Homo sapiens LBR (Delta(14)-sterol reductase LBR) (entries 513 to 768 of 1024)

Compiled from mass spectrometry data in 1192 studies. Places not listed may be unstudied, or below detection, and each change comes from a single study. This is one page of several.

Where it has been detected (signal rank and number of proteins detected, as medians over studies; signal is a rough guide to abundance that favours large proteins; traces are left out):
differentiated neurons; rank 1500 of 3200 (1 study)
143B cells; rank 1800 of 4500 (1 study)
Flp-In 293 cells; rank 2300 of 7700 (1 study)
cultured adipocytes; rank 2000 of 6000 (1 study)
lung microvascular endothelial cells; rank 1800 of 4600 (1 study)
fibroblasts; rank 2200 of 6800 (5 studies, 870 to 3000)
epidermal keratinocytes; rank 1500 of 3400 (2 studies, 1300 to 1800)
RMG-1 cells; rank 1300 of 2500 (1 study)
aortic smooth muscle cells; rank 1900 of 5300 (1 study)
subcutaneous adipose tissue; rank 1800 of 4800 (2 studies, 1500 to 2200)
A549-hACE2 cells; rank 2200 of 6700 (1 study)
lymphoma cell lines; rank 2600 of 9100 (1 study)
kidney; rank 1700 of 4200 (4 studies, 820 to 3500)
iPSC-derived astrocytes; rank 2200 of 6800 (4 studies, 1300 to 2300)
HLE-B3 cells; rank 1800 of 4600 (1 study)
head and neck squamous cell carcinoma tumor; rank 2600 of 9200 (1 study)
pancreatic duct-like organoids; rank 1900 of 5200 (2 studies, 1100 to 2700)
SK-BR-3 cells; rank 2000 of 5700 (2 studies, 1700 to 2400)
pancreatic tumor epithelium; rank 1500 of 3200 (1 study)
sonicate fluid; rank 1400 of 2700 (1 study)
H4 cells; rank 1900 of 5100 (1 study)
MD55A3 cells; rank 2400 of 7700 (1 study)
iPSC-derived midbrain progenitor cells; rank 2200 of 6700 (1 study)
Patu-T cells; rank 1400 of 2800 (1 study)
iPSC-derived midbrain dopaminergic neurons; rank 2300 of 6800 (2 studies, 1400 to 3100)
hepatocytes; rank 1700 of 3800 (6 studies, 1400 to 2000)
H1975 cells; rank 1500 of 3000 (1 study)
PC-3 cells; rank 2100 of 5800 (10 studies, middle half 1600 to 2400)
pluripotent stem cells; rank 2100 of 5600 (1 study)
liver; rank 1900 of 4800 (17 studies, middle half 1600 to 2200)
podocytes; rank 1400 of 2700 (2 studies, 1200 to 1600)
OKF6/TERT1 cells; rank 1800 of 4100 (1 study)
MEL202 R625G-DEG cells; rank 2500 of 7900 (1 study)
lentoid bodies; rank 2600 of 8700 (1 study)
GAMG cells; rank 2400 of 7000 (2 studies, 1800 to 2900)
HPAC cells; rank 1800 of 4300 (2 studies, 1100 to 2600)
MCF-7 cells; rank 2300 of 6400 (19 studies, middle half 1700 to 2800)
HK-2 cells; rank 1900 of 4600 (2 studies, 780 to 3100)
endothelial cells; rank 1900 of 4300 (1 study)
olfactory mucosa; rank 1600 of 3300 (1 study)
NCI-H929 cells; rank 2600 of 8500 (1 study)
myotubes; rank 2000 of 4800 (1 study)
RPE1 cells; rank 1900 of 4600 (3 studies, 1400 to 2000)
HFE145 cells; rank 1400 of 2400 (1 study)
triple-negative breast cancer cells; rank 1400 of 2300 (1 study)
U-87 MG cells; rank 2500 of 7400 (3 studies, 1200 to 3800)
cortical neurons; rank 1300 of 2200 (1 study)
LM3 cells; rank 2100 of 5300 (1 study)
dermal fibroblasts; rank 2200 of 5700 (7 studies, 1500 to 3900)
pancreatic stellate cells; rank 1900 of 4200 (1 study)
coronary artery endothelial cells; rank 1800 of 3900 (2 studies, 1600 to 2100)
sperm; rank 2100 of 5000 (3 studies, 730 to 2400)
HCC1937 cells; rank 1900 of 4100 (1 study)
cancer-associated fibroblasts; rank 2400 of 6700 (2 studies, 820 to 4000)
SGBS preadipocytes; rank 1500 of 2600 (1 study)
786-O cells; rank 1400 of 2200 (1 study)
451Lu cells; rank 1900 of 4000 (1 study)
HMEC-1 cells; rank 1700 of 3300 (1 study)
urothelial tumoroids; rank 1800 of 3800 (1 study)
MRC-5 cells (Homo sapiens with Simian adenovirus Y25 with Severe acute respiratory syndrome coronavirus 2); rank 2300 of 5900 (1 study)
skin organoid epidermis; rank 2500 of 7100 (1 study)
OECM-1 cells; rank 2400 of 6700 (1 study)
1411H cells; rank 1400 of 2100 (1 study)
BT-474 cells; rank 2300 of 6100 (3 studies, 1300 to 2900)
HFF-1 cells (Homo sapiens with Human betaherpesvirus 5); rank 2100 of 5100 (1 study)
breast; rank 2400 of 6600 (2 studies, 1900 to 3000)
mesenchymal stem cells; rank 2500 of 6900 (2 studies, 2100 to 2900)
teratoma; rank 1800 of 3400 (1 study)
SK-N-SH cells (Homo sapiens with Japanese encephalitis virus); rank 1700 of 3200 (1 study)
N/TERT keratinocytes; rank 2100 of 4700 (1 study)
MRC-5 cells; rank 2400 of 5900 (1 study)
pancreatic neuroendocrine neoplasm; rank 2600 of 7000 (1 study)
epidermis; rank 1600 of 2600 (1 study)
PEO1 cells; rank 2500 of 6300 (1 study)
esophageal epithelium; rank 1600 of 2500 (1 study)
SK-N-SH cells (Homo sapiens with West Nile virus); rank 1800 of 3200 (1 study)
HCT-15 cells; rank 2400 of 5900 (2 studies, 700 to 4100)
Caki-2 cells; rank 1800 of 3300 (1 study)
cytotrophoblast progenitor cells; rank 1700 of 2900 (1 study)
NCI-H838 cells; rank 1800 of 3100 (1 study)
imBMEP-A cells; rank 1900 of 3500 (1 study)
colon mucosa; rank 1900 of 3700 (4 studies, 1000 to 2600)
testis; rank 2400 of 5700 (1 study)
iPSC-derived retinal pigment epithelium; rank 2800 of 7600 (1 study)
RC-K8 cells; rank 2800 of 7800 (1 study)
QH cells; rank 1900 of 3500 (1 study)
NUGC cells; rank 1500 of 2200 (1 study)
bronchoalveolar lavage fluid; rank 1800 of 3300 (2 studies, 1200 to 2400)
A-498 cells; rank 2300 of 5300 (2 studies, 1800 to 2900)
granulosa cells; rank 2400 of 5700 (1 study)
A549-ACE2 cells (Homo sapiens with Severe acute respiratory syndrome-related coronavirus); rank 2400 of 5700 (1 study)
intracellular in epithelial cells (Pseudomonas aeruginosa with Homo sapiens); rank 2100 of 4200 (1 study)
urinary bladder; rank 2200 of 4600 (1 study)
skin fibroblasts; rank 2100 of 4300 (6 studies, 1400 to 3800)
high-grade glioma; rank 1900 of 3500 (2 studies, 1300 to 2500)
BJ-5ta cells; rank 2600 of 6400 (1 study)
NB1 cells; rank 3000 of 8300 (2 studies, 1800 to 4200)
organotypic epidermis; rank 2700 of 6700 (1 study)
PL45 cells; rank 1600 of 2500 (1 study)
SK-N-SH cells; rank 1900 of 3300 (1 study)
U251 cells; rank 2400 of 5400 (3 studies, 500 to 2500)
Caki-1 cells; rank 1900 of 3400 (1 study)
HepaRG cells; rank 1600 of 2400 (1 study)
92-1 cells; rank 1800 of 2900 (1 study)
bile duct; rank 2300 of 4600 (1 study)
pancreatic β-like cell spheroids; rank 1600 of 2400 (1 study)
skin-derived mast cells; rank 2100 of 4100 (1 study)
Ewing sarcoma cells; rank 2900 of 7300 (1 study)
bone marrow stromal stem cells; rank 2000 of 3700 (1 study)
NCI-H292 cells; rank 2600 of 6000 (1 study)
EGI-1 cells; rank 2600 of 5800 (1 study)
prostate cancer organoids; rank 2900 of 7100 (1 study)
skeletal muscle fibers; rank 2000 of 3200 (1 study)
fibroblasts (Homo sapiens with Murine respirovirus); rank 3000 of 7300 (1 study)
PC-3 and PC-3M cells; rank 1800 of 2600 (1 study)
SK-MEL-28 cells; rank 2900 of 7000 (2 studies, 1600 to 4200)
2102Ep cells; rank 2000 of 3200 (1 study)
brain; rank 2600 of 5700 (2 studies, 2600 to 2700)
kidney tubulointerstitium; rank 2900 of 6800 (1 study)
carotid atherosclerotic plaque; rank 2400 of 4400 (1 study)
AC16 cells (Homo sapiens with Severe acute respiratory syndrome coronavirus 2); rank 2400 of 4400 (1 study)
TEX cells; rank 2900 of 6800 (1 study)
HFFF-TERT fibroblasts (Homo sapiens with Vaccinia virus); rank 3000 of 6900 (2 studies)
UPMD2 cells; rank 2000 of 3200 (1 study)
DKFZ-BT66 cells; rank 2800 of 5700 (1 study)
hepatocyte spheroids; rank 2100 of 3200 (3 studies, 1700 to 2100)
HBEC3-KT cells; rank 2500 of 4600 (1 study)
urothelial cells; rank 3200 of 7500 (1 study)
internal thoracic artery endothelial cells; rank 2100 of 3000 (1 study)
glioblastoma tumor; rank 2100 of 3100 (1 study)
ABC-1 cells; rank 2200 of 3300 (1 study)
MCF7 and T47D cells; rank 3300 of 7400 (1 study)
luminal progenitor cells; rank 2900 of 5800 (1 study)
HFFF-TERT fibroblasts; rank 3200 of 6900 (2 studies, 3100 to 3300)
cardiac microtissue; rank 2200 of 3300 (1 study)
choroid plexus organoids; rank 3000 of 6300 (1 study)
naive pluripotent stem cells; rank 2500 of 4300 (1 study)
skin; rank 2700 of 5000 (4 studies, 2100 to 3500)
endometrium; rank 2400 of 4000 (1 study)
A375R cells; rank 2900 of 5600 (1 study)
BxPC-3 cells; rank 2200 of 3300 (3 studies, 1100 to 2300)
urothelial cells (Homo sapiens with BK polyomavirus); rank 3400 of 7500 (1 study)
HCCLM3 cells; rank 3000 of 5800 (1 study)
cardiac organoids; rank 2800 of 5000 (2 studies, 2300 to 3300)
Tig120 fibroblasts; rank 2400 of 3500 (1 study)
HGEK-16 gingival keratinocytes (Homo sapiens with Aggregatibacter actinomycetemcomitans); rank 2300 of 3300 (1 study)
HFFF-TERT fibroblasts (Homo sapiens with Human betaherpesvirus 5); rank 3400 of 7000 (2 studies, 2600 to 4200)
heart left ventricle; rank 3400 of 6800 (2 studies, 2600 to 4300)
bronchial epithelial cells; rank 2900 of 4600 (2 studies, 2200 to 3500)
fibroblasts (Homo sapiens with human cytomegalovirus); rank 3500 of 6600 (1 study)
SK-N-SH cells (Homo sapiens with Severe acute respiratory syndrome coronavirus 2); rank 3000 of 4600 (1 study)
bronchial epithelial cells (Homo sapiens with Severe acute respiratory syndrome-related coronavirus); rank 3300 of 5400 (1 study)
bronchial epithelial cells (Homo sapiens with Severe acute respiratory syndrome coronavirus 2); rank 3300 of 5400 (1 study)
BT40 cells; rank 3100 of 4600 (1 study)
hippocampus; rank 3400 of 5300 (1 study)
CA1 region of hippocampus; rank 3400 of 5300 (1 study)
THP-1 macrophages (Homo sapiens with Vaccinia virus); rank 4000 of 7200 (1 study)
cultured breast cell line; rank 4000 of 6900 (1 study)
myocardium; rank 3700 of 6000 (1 study)
kidney cortex; rank 3800 of 6200 (1 study)
DKFZ-BT40 cells; rank 3800 of 5600 (1 study)
prefrontal cortex; rank 4600 of 8500 (1 study)
interventricular septum; rank 3700 of 5400 (1 study)
LM2 cells; rank 4300 of 7400 (1 study)
valve interstitial cells; rank 4500 of 7600 (1 study)
HFFF-TERT fibroblasts (Homo sapiens with human cytomegalovirus); rank 4000 of 5800 (1 study)
mesangial cells; rank 4500 of 6800 (1 study)
hepatic stellate cells; rank 4400 of 6400 (1 study)

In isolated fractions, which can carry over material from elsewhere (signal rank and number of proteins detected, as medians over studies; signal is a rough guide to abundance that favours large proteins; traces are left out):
HEK293T cells, SEC61b-positive ER membrane vesicles; rank 24 of 1700 (1 study)
HL-60 cells, nucleus; rank 37 of 1900 (1 study)
HEK293T cells, REEP5-positive ER membrane vesicles; rank 64 of 3700 (1 study)
RPMI 8226 cells, cell surface; rank 86 of 2900 (2 studies, 78 to 93)
myeloma cell lines, cell surface; rank 54 of 850 (1 study)
SHEP21N cells, membranes; rank 120 of 3200 (1 study)
ARH-77 cells, cell surface; rank 120 of 2500 (1 study)
MM.1S cells, cell surface; rank 140 of 2900 (1 study)
B-ALL cell lines, cell surface; rank 76 of 750 (1 study)
HEp3 xenograft tumor, extracellular matrix (Homo sapiens with Mus musculus); rank 38 of 180 (1 study)
HEK293 cells, soluble fraction; rank 190 of 4300 (1 study)
KBM-7 cells, chromatin; rank 160 of 3200 (1 study)
Huh7 cells, nucleus; rank 200 of 4200 (1 study)
IMR-5 cells, plasma membrane; rank 220 of 4500 (1 study)
SU-DHL-5 cells, chromatin; rank 190 of 3400 (1 study)
BEL-1 cells, cell surface; rank 160 of 2300 (1 study)
HEK293F cells, nucleus; rank 240 of 5100 (1 study)
KOPN-8 cells, cell surface; rank 170 of 2100 (1 study)
SUP-B15 cells, cell surface; rank 170 of 2300 (1 study)
RS4;11 cells, cell surface; rank 190 of 2600 (1 study)
HEK293 cells, polysome fractions 9-10; rank 200 of 2900 (1 study)
T128 cells, cell surface; rank 200 of 2800 (1 study)
HEK293T cells, microsomes; rank 300 of 6400 (1 study)
PNT2 cells, membranes; rank 220 of 3000 (1 study)
BV-173 cells, cell surface; rank 200 of 2500 (1 study)
Caco-2 cells, membranes; rank 210 of 2600 (1 study)
K562 cells, NP-40-soluble fraction; rank 320 of 5400 (1 study)
Kelly cells, plasma membrane; rank 260 of 3400 (1 study)
rhabdomyosarcoma cells, membranes; rank 310 of 4500 (1 study)
U2OS cells, chromatin; rank 290 of 3600 (2 studies, 140 to 440)
TOM-1 cells, cell surface; rank 230 of 2300 (1 study)
THP-1 macrophages, lipid droplets; rank 190 of 1600 (1 study)
Jurkat cells, SMA-resistant membranes; rank 190 of 1500 (1 study)
P493-6 cells, membranes; rank 260 of 2700 (1 study)
U2OS cells, nucleus; rank 240 of 2300 (2 studies, 160 to 320)
glioblastoma cells, mitochondria-associated membranes; rank 450 of 7500 (1 study)
SH-SY5Y cells, extracellular neuromelanin-like granules; rank 230 of 1900 (1 study)
L363 cells, cell surface; rank 290 of 3000 (1 study)
AMO-1 cells, cell surface; rank 280 of 2600 (3 studies, 240 to 580)
J82 cells, extracellular matrix; rank 120 of 430 (1 study)
SEM cells, cell surface; rank 280 of 2400 (1 study)
REH cells, cell surface; rank 280 of 2300 (1 study)
NB-EBC1 cells, plasma membrane; rank 430 of 5000 (1 study)
EBV B lymphoblastoid cells, cell surface; rank 330 of 2700 (1 study)
BLaER1 cells, chromatin; rank 440 of 4800 (1 study)
HCT116 cells, membranes; rank 340 of 2400 (1 study)
SK-N-BE(2)-C cells, plasma membrane; rank 490 of 4900 (1 study)
umbilical vein endothelial cells, mitochondria; rank 390 of 2900 (1 study)
naive pluripotent stem cells, chromatin; rank 570 of 5600 (1 study)
MDA-MB-231 cells, nucleus; rank 520 of 4600 (1 study)
A549 cells, early endosomes (Homo sapiens with Influenza A virus); rank 660 of 7400 (1 study)
HEK293 cells, exported nanoparticle-condensate complexes; rank 390 of 2500 (1 study)
HEK293T cells, lysosomes; rank 400 of 2700 (1 study)
HEK293 cells, mitochondria; rank 450 of 3400 (5 studies, 370 to 540)
NGP cells, plasma membrane; rank 580 of 5500 (1 study)
K562 cells, lysosomes; rank 480 of 3700 (1 study)
HEK293 cells, polysome fractions 11-20; rank 380 of 2300 (1 study)
SK-N-AS cells, plasma membrane; rank 570 of 4400 (1 study)
HEK293T cells, mitochondria; rank 460 of 2800 (2 studies, 380 to 540)
adipocytes, mitochondria; rank 390 of 2000 (1 study)
A549 cells, late endosomes (Homo sapiens with Influenza A virus); rank 770 of 7200 (1 study)
MOLM-13 cells, mitochondria; rank 450 of 2100 (1 study)
Ewing sarcoma xenograft tumors, plasma membrane (Homo sapiens with Mus musculus); rank 440 of 1800 (1 study)
HCT116 cells, nucleus; rank 600 of 3500 (3 studies, 310 to 800)
HL-60 cells, SMA-resistant membranes; rank 380 of 1400 (1 study)
SH-SY5Y cells, cell surface; rank 490 of 2300 (1 study)
HEK293T cells, gel filtration complex fractions; rank 400 of 1500 (1 study)
lung, extracellular vesicles; rank 460 of 1800 (1 study)
U2OS cells, mitochondrial membranes; rank 660 of 3600 (1 study)
BEAS-2B cells, nucleus; rank 670 of 3600 (1 study)
myeloma plasma cells, cell surface; rank 520 of 2000 (1 study)
SH-SY5Y cells, plasma membrane; rank 790 of 4600 (1 study)
Jurkat cells, extracellular vesicles; rank 710 of 3600 (1 study)
HAP1 cells, mitochondria; rank 620 of 2700 (1 study)
HEK293 cells, nucleoplasm; rank 720 of 3700 (2 studies, 360 to 1100)
SK-BR-3 cells, membranes; rank 590 of 2500 (1 study)
HEK293F cells, microsomes; rank 740 of 3500 (1 study)
NLF cells, plasma membrane; rank 840 of 4300 (1 study)
U2OS cells, mitochondria-enriched membranes; rank 800 of 3900 (1 study)
Huh7 cells, cytoplasm; rank 990 of 5700 (1 study)
KE-37 cells, centrosomes; rank 720 of 3000 (1 study)
K562 cells, mitochondria insoluble fraction; rank 680 of 2700 (1 study)
NCCIT cells, membranes; rank 770 of 3400 (1 study)
kidney organoids, extracellular matrix; rank 800 of 3500 (1 study)
U2OS cells, mitochondria; rank 620 of 2100 (1 study)
NCI-H358 tumoroids, extracellular matrix extract; rank 690 of 2500 (1 study)
lung adenocarcinoma cell lines, membranes; rank 650 of 2200 (1 study)
myoblasts, membranes; rank 760 of 3000 (1 study)